Hemoglobin fetal subunit beta (P02081) in Bos taurus

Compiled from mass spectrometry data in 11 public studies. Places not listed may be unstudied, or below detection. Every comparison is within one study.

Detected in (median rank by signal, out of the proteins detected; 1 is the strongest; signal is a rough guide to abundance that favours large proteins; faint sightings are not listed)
- blastocyst | no. 240 of 2300 (1 study)
- testis | no. 450 of 4400 (1 study)
- 8-12 cell embryo | no. 270 of 1600 (1 study)
- rumen epithelium | no. 510 of 3000 (1 study)
- oocytes | no. 300 of 840 (1 study)
- endometrial epithelial cells | no. 620 of 1700 (1 study)
- granulosa cells | no. 1600 of 4100 (1 study)
- myoblasts | no. 1800 of 4800 (1 study)
- 4-6 cell embryo | no. 1100 of 1600 (1 study)
- arcuate nucleus | no. 2000 of 4300 (1 study)

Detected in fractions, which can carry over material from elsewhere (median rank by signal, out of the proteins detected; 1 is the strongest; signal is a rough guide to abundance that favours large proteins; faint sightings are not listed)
- blood serum, filter-retained particles | no. 40 of 1100 (1 study)
- fetal bovine serum, small extracellular vesicles | no. 35 of 800 (1 study)